Cytochrome b-c1 complex subunit Rieske mitochondrial (LOC101839974) in Mesocricetus auratus [A0A1U7Q3R5]

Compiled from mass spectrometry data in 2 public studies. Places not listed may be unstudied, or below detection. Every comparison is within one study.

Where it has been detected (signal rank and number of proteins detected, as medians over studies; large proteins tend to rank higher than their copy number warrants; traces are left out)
- inferior colliculus  no. 240 of 5000 (1 study)
- BHK-21 cells  no. 1800 of 7000 (1 study)

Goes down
- hamster BHK-21 fibroblast cells; 4 °C cold exposure vs 37 °C: 1.5-fold (n=4)